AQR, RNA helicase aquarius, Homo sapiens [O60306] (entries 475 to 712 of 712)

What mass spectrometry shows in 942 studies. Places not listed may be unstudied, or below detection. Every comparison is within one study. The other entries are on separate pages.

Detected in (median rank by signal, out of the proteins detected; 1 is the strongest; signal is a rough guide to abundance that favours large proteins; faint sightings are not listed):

• RPTEC/TERT1 cells: rank 2400 of 4000 (1 study)
• ALL-SIL cells: rank 2100 of 3300 (1 study)
• HUVEC: rank 3000 of 6500 (5 studies, 2100 to 3400)
• H1975 cells: rank 2000 of 3000 (1 study)
• SW48 cells: rank 2200 of 3400 (1 study)
• JSQ-3 cells: rank 2100 of 3300 (1 study)
• MNT-1 cells: rank 2900 of 5800 (2 studies, 2100 to 3600)
• choroid plexus organoids: rank 3000 of 6300 (1 study)
• tumor: rank 3000 of 6200 (1 study)
• brainstem organoids: rank 2100 of 3000 (1 study)
• endometrium: rank 2400 of 4000 (1 study)
• 2102Ep cells: rank 2100 of 3200 (1 study)
• dermal fibroblasts: rank 3000 of 6200 (4 studies, 2700 to 4600)
• HFF-1 cells (Homo sapiens with Human betaherpesvirus 5): rank 2700 of 5100 (1 study)
• pancreatic tumor: rank 3500 of 8200 (2 studies, 2400 to 4500)
• lung tumor: rank 3100 of 6600 (3 studies, 2300 to 4700)
• kidney tubulointerstitium: rank 3100 of 6800 (1 study)
• iPSC-derived cardiomyocyte differentiation culture: rank 2500 of 4400 (1 study)
• neutrophils: rank 2400 of 3900 (2 studies, 1800 to 3000)
• teratoma: rank 2200 of 3400 (1 study)
• skin fibroblasts: rank 2700 of 5000 (4 studies, 1800 to 3600)
• retinal pigment epithelium: rank 3200 of 7100 (1 study)
• CaOV3 cells: rank 2700 of 5000 (1 study)
• hepatic stellate cells: rank 3100 of 6400 (1 study)
• HPAF-II cells: rank 2700 of 4900 (1 study)
• SK-N-BE(2)-C cells: rank 2700 of 4700 (1 study)
• Capan-2 cells: rank 2700 of 4900 (1 study)
• pelvis bone marrow: rank 2900 of 5500 (1 study)
• aortic endothelial cells: rank 3600 of 8600 (1 study)
• HGEK-16 gingival keratinocytes (Homo sapiens with Aggregatibacter actinomycetemcomitans): rank 2300 of 3300 (1 study)
• pericytes: rank 3200 of 6500 (1 study)
• kidney endothelial cells: rank 3600 of 8500 (1 study)
• ChiPS4 cells: rank 2400 of 3900 (1 study)
• hematopoietic stem cells: rank 2300 of 3500 (1 study)
• DKFZ-BT40 cells: rank 3000 of 5600 (1 study)
• dentate gyrus: rank 2800 of 4900 (1 study)
• colon: rank 3000 of 5600 (2 studies, 1700 to 4200)
• OVSAHO cells: rank 2800 of 5000 (1 study)
• RERF-LC-KJ cells: rank 2300 of 3300 (1 study)
• iPSC-derived retinal pigment epithelium: rank 3500 of 7600 (1 study)
• SCC61 cells: rank 2300 of 3300 (1 study)
• HGEK-16 gingival keratinocytes (Homo sapiens with Aggregatibacter aphrophilus): rank 2300 of 3300 (1 study)
• pancreas: rank 3200 of 6200 (3 studies, 1700 to 3400)
• SNU-387 cells: rank 3200 of 6300 (2 studies, 2900 to 3500)
• enteroids: rank 3200 of 6300 (1 study)
• kidney tubules: rank 2900 of 5000 (1 study)
• iPSC-derived endothelial cells: rank 3300 of 6700 (1 study)
• skull bone marrow: rank 2700 of 4300 (1 study)
• colon goblet cells: rank 3400 of 6800 (1 study)
• lung endothelial cells: rank 3800 of 8500 (1 study)
• vertebra bone marrow: rank 3000 of 5400 (1 study)
• intermediate monocytes: rank 2700 of 4100 (1 study)
• LGG275 astrocytoma cells: rank 3100 of 5300 (1 study)
• germinal vesicle oocytes: rank 3300 of 6000 (1 study)
• midbrain organoids: rank 3400 of 6300 (1 study)
• pelvis: rank 3100 of 5400 (1 study)
• nasal epithelium ALI culture (Homo sapiens with Severe acute respiratory syndrome coronavirus 2): rank 2800 of 4300 (1 study)
• esophagus: rank 3300 of 5900 (2 studies, 2700 to 3900)
• A549-ACE2 cells (Homo sapiens with Severe acute respiratory syndrome-related coronavirus): rank 3200 of 5700 (1 study)
• nasal epithelium ALI culture: rank 2800 of 4300 (1 study)
• blastocyst: rank 3300 of 5800 (1 study)
• cardiac endothelial cells: rank 4000 of 8400 (1 study)
• liver endothelial cells: rank 4000 of 8400 (1 study)
• endothelial colony forming cells: rank 4000 of 8300 (1 study)
• KURAMOCHI cells: rank 3200 of 5100 (1 study)
• skull: rank 3200 of 5100 (1 study)
• pericytes (Homo sapiens with Human immunodeficiency virus 1 with Severe acute respiratory syndrome coronavirus 2): rank 3600 of 6500 (1 study)
• iPSC-derived macrophages: rank 4300 of 9100 (1 study)
• BT40 cells: rank 3100 of 4600 (1 study)
• RPE1 cells: rank 3200 of 5100 (2 studies, 3200 to 3300)
• kidney cortex: rank 3600 of 6200 (1 study)
• liver: rank 3300 of 5300 (5 studies, 3000 to 4100)
• oral squamous cell carcinoma: rank 3100 of 4600 (1 study)
• bone marrow plasma cells: rank 3500 of 5900 (1 study)
• pericytes (Homo sapiens with Severe acute respiratory syndrome coronavirus 2): rank 3700 of 6500 (1 study)
• blood outgrowth endothelial cells: rank 4200 of 8300 (1 study)
• skin organoid epidermis: rank 3900 of 7100 (1 study)
• craniopharyngioma: rank 3300 of 5300 (1 study)
• cholangiocytes: rank 4000 of 7500 (1 study)
• vertebra: rank 3500 of 5700 (1 study)
• dermal lymphatic endothelial cells: rank 3200 of 4600 (1 study)
• breast: rank 3900 of 6600 (2 studies, 2700 to 5000)
• synovial fibroblasts: rank 3700 of 6000 (1 study)
• brain organoids (Homo sapiens with Oropouche virus): rank 3500 of 5200 (1 study)
• monocyte-derived macrophages: rank 3700 of 5800 (4 studies, 3600 to 3900)
• iPSC-derived dopaminergic neurons: rank 4600 of 8800 (1 study)
• microglia: rank 4400 of 7200 (1 study)
• intestinal epithelial cell monolayers: rank 3800 of 5500 (1 study)
• bone marrow mesenchymal stromal cells: rank 4000 of 5800 (1 study)
• brain: rank 4300 of 6300 (1 study)
• jejunal enteroids: rank 4400 of 6700 (1 study)
• white matter: rank 4600 of 6900 (1 study)
• IMR-90 cells: rank 4800 of 7500 (1 study)
• thoracic aorta: rank 4700 of 6800 (1 study)
• prefrontal cortex: rank 5600 of 8500 (1 study)

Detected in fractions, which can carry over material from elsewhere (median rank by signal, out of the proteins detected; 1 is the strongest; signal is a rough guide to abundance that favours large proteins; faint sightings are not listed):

• RPE1 cells, chromatin: rank 110 of 4600 (1 study)
• HEK293 cells, chromatin: rank 260 of 4500 (1 study)
• Huh7 cells, nucleus: rank 290 of 4200 (1 study)
• HEK293F cells, nucleus: rank 420 of 5100 (1 study)
• K562 cells, NP-40-soluble fraction: rank 460 of 5400 (1 study)
• PC-3 cells, membranes: rank 480 of 4600 (1 study)
• fibroblasts, nucleus (Homo sapiens with Murine respirovirus): rank 580 of 6600 (1 study)
• HCT116 cells, nucleus: rank 380 of 2700 (3 studies, 330 to 660)
• fibroblasts, nucleus: rank 590 of 6600 (1 study)
• U2OS cells, nucleus: rank 450 of 3100 (1 study)
• NCI-H358 tumoroids, extracellular matrix extract: rank 460 of 2500 (1 study)
• HEK293T cells, microsomes: rank 750 of 6400 (1 study)
• HAP1 cells, nucleus: rank 470 of 2400 (1 study)
• U2OS cells, chromatin: rank 590 of 3600 (2 studies, 550 to 640)
• MIA PaCa-2 cells, culture medium: rank 590 of 2600 (1 study)
• HEK293 cells, Sarkosyl-soluble fraction: rank 670 of 3300 (1 study)
• KBM-7 cells, chromatin: rank 680 of 3200 (1 study)
• HEK293 cells, nucleoplasm: rank 820 of 4000 (1 study)
• U2OS cells, microtubule-enriched residue: rank 710 of 2800 (1 study)
• naive pluripotent stem cells, chromatin: rank 1000 of 5600 (1 study)
• metastatic melanoma tissue, extracellular vesicles: rank 1100 of 6000 (1 study)
• HEK293 cells, polysome fractions 9-10: rank 800 of 2900 (1 study)
• pancreatic cancer cell lines, nucleus: rank 800 of 2800 (1 study)
• foreskin fibroblasts, nucleus: rank 1100 of 4500 (1 study)
• engineered vascular tissue, ECM-enriched extract (guanidine): rank 1900 of 7800 (1 study)

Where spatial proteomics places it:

• nucleus: U2OS cells, NCI-H1568 cells, NCI-H1975 cells, NCI-H2009 cells, NCI-H727 cells, Flp-In 293 cells, liver, HEK293 cells, SGBS adipocytes, SGBS preadipocytes, THP-1 cells, iNeurons, CFBE41o- cells

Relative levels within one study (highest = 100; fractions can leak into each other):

• Kupffer cells 100, liver sinusoidal endothelial cells 61, hepatocytes 53, hepatic stellate cells 26
• RKO cells 100, induced pluripotent stem cells 56, HT-29 cells 51
• THP-1 cells 100, NB4 cells 84, SET-2 cells 83, UT-7 cells 78, down to RS4;11 cells 45
• KYSE-270 cells 100, SU.86.86 cells 76, COR-L24 cells 53, TT cells 40
• HuH-1 cells 100, HepG2 cells 71, Hep3B cells 66, PH5CH hepatocytes 62, down to HLE cells 41
• HPAC cells 100, Panc 10.05 cells 94, AsPC-1 cells 92, MIA PaCa-2 cells 81, down to SW1990 cells 47
• HuH-1 cells 100, PH5CM-LTb1 cells 78, PH5CH-LTm cells 74, HepG2 cells 71, down to HLE cells 41
• IGROV1 cells 100, ES-2 cells 86, NIH:OVCAR-3 cells 79, JHOC-5 cells 78, down to KURAMOCHI cells 48
• fractions of neural stem cells: nucleus 100, whole 29, cytosol 26
• fractions of HEK293T cells: microsomes 100, REEP5-positive ER membrane vesicles 54, whole 40
• fractions of HEK293T cells: microsomes 100, SEC61b-positive ER membrane vesicles 61, whole 36
• fractions of MDA-MB-231 cells: small extracellular vesicles 100, blebbisomes 40, large extracellular vesicles 34, motile vesicles 29

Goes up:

• immature hepatocytes (day 16 of differentiation) derived from human embryonic stem cells | HNF4A DNA-binding domain deletion vs wild type, at day 16 | 1.9-fold (n=4)
• human HFF-1 foreskin fibroblasts | HCMV infection (72 h) vs mock, in wild-type cells | 1.7-fold (n=4)
• human HFF-1 foreskin fibroblasts | HCMV infection (72 h) vs mock, in ZAP knockout cells | 3.3-fold (n=4)
• human induced pluripotent stem cells 201B7 vs human dermal fibroblasts HDF1388 in culture | iPSC 201B7 vs parental dermal fibroblasts | 2.7-fold (n=3)
• human NGN3-inducible iPSC-derived neurons (NGN3m line) differentiated in culture | day 3 vs day 0 of doxycycline-induced NGN3 differentiation | 1.7-fold (n=3)
• human NGN3-inducible iPSC-derived neurons (NGN3m line) differentiated in culture | day 5 vs day 0 of doxycycline-induced NGN3 differentiation | 1.5-fold (n=3)
• human Ff-I01 iPSCs differentiated into hepatocyte-like cells in 2D culture | day 7 of differentiation vs day 0 iPSCs | 1.5-fold (n=3)
• liver tissue from patients with hepatocellular carcinoma | hepatocellular carcinoma tumor vs adjacent non-tumor tissue | 2.4-fold (n=124)
• early-stage non-small cell lung cancer tumours | large cell neuroendocrine carcinoma vs adenocarcinoma | 1.4-fold (n=10)
• in vitro stimulated primary human T cells | chronic vs acute stimulation at day 6 | 1.6-fold (n=3)
• culture supernatant of human U937 cells | TNF plus Smac mimetic plus IDN-6556 (7 h) vs untreated | 2.6-fold (n=4)

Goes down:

• human A375 melanoma cells | auranofin vs untreated control | 1.7-fold (n=3)
• human A549 cells | PR8 virus with NS1 F103/M106 infection vs mock | 1.6-fold (n=6)
• primary B cells isolated from human peripheral blood and cultured | EBV infection (28 days) vs uninfected | 1.3-fold (n=3)
• chromatin fraction of human BLaER1 cells | 24 h after induction vs uninduced, both DMSO vehicle | 1.6-fold (n=3)
• human BT-549 breast cancer cells vs human MCF-10A breast epithelial cells | BT-549 triple-negative breast cancer cells vs non-tumorigenic MCF-10A cells | 1.5-fold (n=9)
• 10-week cortical organoids differentiated from human induced pluripotent stem cells vs human induced pluripotent stem cells (UCLiOO017-A-1 line) | cortical organoids (BrainPhys medium) vs undifferentiated iPSCs | 1.8-fold (n=3)
• human embryonic stem cell-derived skeletal muscle myotubes (GENEA016 line) differentiated in culture | testosterone, follistatin and myokine cocktail combined vs untreated | 1.5-fold (n=3)
• human embryonic stem cell-derived skeletal muscle myotubes (GENEA016 line) differentiated in culture | follistatin vs untreated | 1.7-fold (n=3)
• human HT-1080 fibrosarcoma cells | miR-940 overexpression vs control pre-miR transfection | 4-fold (n=4)
• human HT-29 colorectal adenocarcinoma cells | 25 µM mitragynine (24 h) vs DMSO vehicle | 1.6-fold (n=5)
• human HT-29 colorectal adenocarcinoma cells | 50 µM mitragynine (24 h) vs DMSO vehicle | 1.7-fold (n=5)
• human hTERT RPE-1 retinal pigment epithelial cells | ionizing radiation-induced senescence vs proliferating cells | 3.5-fold (n=4)
• human imBMEP-A immortalized bone marrow erythroid progenitor cells | day 7 vs day 0 of differentiation | 6-fold (n=8)
• NP-40-insoluble fraction of human IMR90 lung fibroblasts | replicative senescent vs proliferative | 1.6-fold (n=4)
• NP-40-insoluble fraction of human IMR90 lung fibroblasts | replicative senescent vs proliferative, both ATP-supplemented | 1.5-fold (n=4)
• NP-40-soluble fraction of human IMR90 lung fibroblasts | replicative senescent vs proliferative, both ATP-supplemented | 1.6-fold (n=4)
• proliferative early-passage human IMR90 lung fibroblasts | Inflachromene (5 days) vs untreated | 2-fold (n=3)
• human iPSC-derived NGN2-induced glial-free excitatory neurons (igNeurons) differentiated from iPSCs | 9 days of differentiation vs undifferentiated iPSCs | 2.3-fold (n=3)
• human iPSC-derived NGN2-induced glial-free excitatory neurons (igNeurons) differentiated from iPSCs | day 40 neurons vs undifferentiated iPSCs | 2.8-fold (n=3)
• human iPSC-derived cardiomyocytes | day 60 vs day 5 of maturation, wild type | 2-fold (n=3)
• human iPSC-derived endothelial cells vs human induced pluripotent stem cells | iPSC-derived endothelial cells (day 21) vs undifferentiated iPSCs | 2.6-fold (n=3)
• human KOLF2.1J iPSCs differentiated into neurons in culture | day 10 of neuronal differentiation vs undifferentiated iPSCs | 1.6-fold (n=5)
• human KOLF2.1J iPSCs differentiated into neurons in culture | day 14 of neuronal differentiation vs undifferentiated iPSCs | 1.9-fold (n=5)
• human KOLF2.1J iPSCs differentiated into neurons in culture | day 21 of neuronal differentiation vs undifferentiated iPSCs | 2.1-fold (n=5)
• human KOLF2.1J iPSCs differentiated into neurons in culture | day 28 of neuronal differentiation vs undifferentiated iPSCs | 2.1-fold (n=5)
• human Ff-I01 iPSCs differentiated into hepatocyte-like cells in 2D culture | day 21 of differentiation vs day 0 iPSCs | 1.5-fold (n=3)
• human K562 cells with SNORD91A gene inactivated | PMA vs untreated, in SNORD91A-inactivated cells | 1.7-fold (n=4)
• human LUHMES cells differentiated towards neurons in culture | day 15 of differentiation vs day 0, wild type | 2.1-fold (n=3)
• monocyte-derived myeloid cells from healthy human blood donors vs monocytes from healthy human blood donors | M1 macrophages vs monocytes | 2.4-fold (n=3)
• human MDA-MB-231 breast cancer cells | palbociclib (7 days) vs DMSO, in serum-containing medium | 1.8-fold (n=2)
• human MDA-MB-231 breast cancer cells | palbociclib (7 days) vs DMSO, serum-free medium for the last 24 h | 1.8-fold (n=3)
• human MDA-MB-231 triple-negative breast cancer cells | radioresistant vs parental (radiosensitive) | 2-fold (n=3)
• primary human myotubes differentiated in culture from skeletal muscle myoblasts in serum-free medium | day 10 vs day 1 of differentiation, without IGF1 | 2.6-fold (n=4)
• formalin-fixed paraffin-embedded pancreas tissue from people | pancreatic ductal adenocarcinoma vs normal | 2.1-fold (n=9)
• human PC3 prostate cancer cells vs human RWPE-1 benign prostate epithelial cells | PC3 prostate cancer cells vs benign RWPE-1 cells, both in MEM | 1.9-fold (n=3)
• human ReNcell neural stem cells differentiated into neurons | day 3 vs day 0 of neuronal induction, 2D culture | 1.5-fold (n=2)
• human ReNcell neural stem cells differentiated into neurons | day 8 vs day 0 of neuronal induction, 2D culture | 1.6-fold (n=2)
• human ReNcell neural stem cells differentiated into neurons | day 18 vs day 0 of neuronal induction, 2D culture | 2.2-fold (n=2)
• human RPE1 cells arrested in G1 with palbociclib | palbociclib 6 days vs 2 days | 1.4-fold (n=3)
• human RPE1 cells arrested in G1 with palbociclib | palbociclib alone (enlarged) vs palbociclib plus Torin1 for 6 days | 1.4-fold (n=3)
• human RPE1 cells arrested in G1 with palbociclib | enlarged cells vs contact-inhibited cells, both in palbociclib for 6 days | 1.3-fold (n=3)
• human SH-SY5Y neuroblastoma cells | differentiation for 10 days vs undifferentiated, wild type | 1.9-fold (n=3)
• human WI-38 fibroblast cells | aging vs control | 2.4-fold

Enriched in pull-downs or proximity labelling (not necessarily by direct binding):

• RIME pull-downs from human 42D enzalutamide-resistant prostate cancer cells | ARNTL pull-down vs IgG, enzalutamide-resistant 42D cells | 2.9-fold (n=4)
• streptavidin pull-downs of biotinylated proteins from human AD-293 cells transiently expressing BirA* fusions, grown with biotin | BirA*-TLK2 pull-down vs BirA* alone | 8.6-fold (n=9)
• Sid-bait resin pull-downs from human cultured cells | Sid bait pull-down vs resin without bait, monensin-treated cells | quantified only in monensin, Sid (n=3)
• streptavidin pull-downs from human cells expressing miniTurbo-OPTN-GFP | biotin labeling vs no biotin, both after bafilomycin A1 pretreatment | 5.1-fold (n=4)
• chromatin immunoprecipitates from doxycycline-induced human H9-TCF7L1 embryonic stem cells | anti-FLAG (FLAG-TCF7L1) pull-down vs IgG control | 6.2-fold (n=3)
• streptavidin pull-downs from human HEK293 cells | EHMT2-BirA*Flag pull-down vs BirA*Flag alone | 3.7-fold (n=3)
• anti-HA pull-downs from human HEK293 cells | CPOX-HA pull-down vs mock | quantified only in CPOX-HA (n=4)
• anti-GFP pull-downs from human HEK293T cells transiently expressing split-Venus fragments | FAM134C homodimer pull-down vs Venus fragments alone | quantified only in FAM134C homodimer (n=3)
• anti-FLAG pull-downs from human HEK293T cells | FLAG-TTC30B pull-down vs untagged Cas9 control pull-down | quantified only in FLAG-TTC30B (n=6)
• anti-FLAG pull-downs from human HEK293T cells transfected with N-terminal Strep-Flag-tagged constructs | CEP70 CC1-2 fragment pull-down vs RAF1 control pull-down | 8.3-fold (n=6)
• streptavidin pull-downs of biotinylated proteins from live human HEK293T cells expressing APEX2 constructs | APEX2-lamin A fusion vs free APEX2 | 2.2-fold (n=4)
• native mononucleosome chromatin immunoprecipitates from human HEK293T cells | VPS72 antibody IP vs GFP antibody IP | 4.6-fold (n=2)
• immunoprecipitates from human induced pluripotent stem cells | anti-FUS IP vs anti-Flag control IP, FUS P525L mutant, arsenite-stressed | quantified only in P525L arsenite FUS IP (n=3)
• RIME pull-downs from human LNCaP prostate cancer cells | ARNTL pull-down vs IgG, cells in FBS | 2.1-fold (n=4)
• RIME pull-downs from human MCF-7 cells | TRIM24 pull-down vs IgG | 3.2-fold (n=4)
• anti-GFP pull-downs from human MDA-MB-231 cells expressing SRSF7-GFP vs anti-GFP pull-downs from human MDA-MB-231 cells expressing GFP | SRSF7-GFP pull-down vs GFP alone, both with DMSO-free untreated cells | 19-fold (n=4)
• RIME pull-downs from human OCI-Ly7 lymphoma cells | anti-PCGF6 pull-down vs rabbit IgG, DMSO-treated cells | 2-fold (n=4)
• nucleic acid affinity pull-downs from lysates of human THP-1 cells | poly(I:C) vs poly(C) | 53-fold (n=4)
• pull-downs from nuclear and chromatin lysates of human THP-1 cells | CDK11 pull-down vs rabbit IgG, DMSO-treated cells | quantified only in CDK11 DMSO (n=3)
• pull-downs from nuclear and chromatin lysates of human THP-1 cells | CDK11 pull-down vs rabbit IgG, OTS964-treated cells | quantified only in CDK11 OTS964 (n=3)
• anti-HA pull-downs of the chromatin fraction from human U2OS SPT6-AID cells | HA-RPB3 pull-down vs untagged control pull-down | 10-fold (n=3)
• RIME chromatin pull-downs from human VCaP cells | SUMO2/3 pull-down vs IgG control pull-down, vehicle-treated | 13-fold (n=3)

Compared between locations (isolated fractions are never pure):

• Homo sapiens | primary adipocytes vs stromal vascular fraction | 3.3-fold lower (n=7)
• Homo sapiens | blood outgrowth endothelial cells vs umbilical vein endothelial cells, both untreated | 1.5-fold lower (n=3)
• Homo sapiens | cancer-associated fibroblasts vs cancer cell lines | 1.5-fold lower (n=3)
• Homo sapiens CD4+ T cells | nucleus vs cytosol, resting cells | 6-fold higher (n=3)
• cortical brain tissue of healthy adult humans | isolated cerebral vessels vs bulk cortical tissue | 7.4-fold higher (n=4)
• Homo sapiens cultured cells | nucleus vs cytoplasm in mock-infected cells | 96-fold higher (n=4)
• conditioned medium of human DiFi colorectal cancer cells | exomeres vs extracellular vesicle pellet, 2D culture | quantified only in EV pellet 2D (n=3)
• conditioned medium of human DiFi colorectal cancer cells | supermeres vs extracellular vesicle pellet, 2D culture | quantified only in EV pellet 2D (n=3)
• Homo sapiens | foreskin fibroblasts vs H9 embryonic stem cells | 1.4-fold lower (n=3)
• Homo sapiens | foreskin fibroblasts vs HS980 embryonic stem cells | 1.3-fold lower (n=3)
• Homo sapiens foreskin fibroblasts | nuclear vs cytoplasmic fraction, mock-infected | 14-fold higher (n=3)
• Homo sapiens HEK293F cells | nuclear fraction vs cytoplasmic fraction | 6.8-fold higher (n=4)
• human HEK293T cells expressing cleavable epitope-tagged REEP5 | microsomes vs cell lysate | 2.4-fold higher (n=3)
• human HEK293T cells expressing cleavable epitope-tagged SEC61b | microsomes vs cell lysate | 2.5-fold higher (n=3)
• Homo sapiens | HUVECs vs iPSCs | 3.4-fold lower (n=3)
• Homo sapiens iPSC-derived cortical neurons | neurites vs somata, wild-type ZNF804A | 5.1-fold lower (n=5)
• extracellular vesicles from conditioned medium of human Jurkat cells | 100,000 g pellet vs 10,000 g pellet | 3.9-fold lower (n=3)
• Homo sapiens | KURAMOCHI vs NIHOVCAR3 cells | 1.7-fold lower (n=6)
• sorted cells of the IDH1-mutant astrocytoma-derived line LGG275 after growth factor withdrawal | CD44-negative GLAST-negative oligodendrocyte-like cells vs CD44-positive GLAST-positive astrocyte-like cells | 1.6-fold higher (n=3)
• Homo sapiens | low-density vs normal-density neutrophils, both from G-CSF-treated donors | 1.8-fold higher (n=6)
• extracellular vesicles from human MDA-MB-231 breast cancer cells | MoVes vs small EVs | 3.3-fold lower (n=3)
• human neural stem cells | nucleus vs whole cell input | 3.4-fold higher (n=4)
• human neural stem cells | nucleus vs cytosol | 3.7-fold higher (n=4)
• Homo sapiens | RKO cells vs iPSCs | 1.7-fold higher (n=3)

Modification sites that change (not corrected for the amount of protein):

• K576 acetylation (O60306): human HAP1 cells | MS-275 (3 µM, 24 h) vs untreated | 1.4-fold higher (n=3)
• K576 acetylation (O60306): human HAP1 cells | HDAC3 knockout with catalytically inactive HDAC3 vs wild type | 1.4-fold higher (n=3)
• S16 phosphorylation (O60306): human DLD-1 cells | 10% serum (10 min) vs untreated | 8.3-fold higher (n=4)
• S16 phosphorylation (O60306): human HaCaT cells | 10% serum (10 min) vs untreated | 8.3-fold higher (n=4)
• S416 phosphorylation (O60306): human hepatocellular carcinoma cells, phosphopeptide-enriched | glucagon vs vehicle | quantified only in glucagon (n=4)